## Chaperonin 60 subunit beta 2 chloroplastic (LOC103629384) in Zea mays [A0A1D6LJS9]

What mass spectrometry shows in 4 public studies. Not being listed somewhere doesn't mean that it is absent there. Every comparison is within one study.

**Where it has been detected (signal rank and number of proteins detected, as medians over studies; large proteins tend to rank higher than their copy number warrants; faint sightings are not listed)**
* root  #600 of 2200 (3 studies, 370 to 820)
* leaf  #540 of 1500 (2 studies, 510 to 580)

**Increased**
* water stress vs well-watered — leaves of drought-sensitive popcorn inbred line L61 (Zea mays var. everta) — 2.1× (n=3)
* low nitrogen (10% N) vs high nitrogen (100% N) — leaves of popcorn inbred line P2 (high nitrogen use efficiency) at V6 stage — 1.7× (n=3)